**MMP0965 Formylmethanofuran dehydrogenase subunit E related protein in Methanococcus maripaludis [Q6LYM5]**

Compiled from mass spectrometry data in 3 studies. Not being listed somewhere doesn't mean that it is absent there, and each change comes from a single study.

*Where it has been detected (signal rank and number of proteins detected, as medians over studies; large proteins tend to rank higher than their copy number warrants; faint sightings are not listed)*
cultured cells — rank 240 of 730 (3 studies, 240 to 270)
cultured cells (Methanococcus maripaludis with Desulfovibrio vulgaris) — rank 720 of 3000 (1 study)

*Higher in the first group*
HR2 coculture sample 1000 vs ancestral coculture, in syntrophic coculture of Methanococcus maripaludis and Desulfovibrio vulgaris: 1.9-fold (n=5)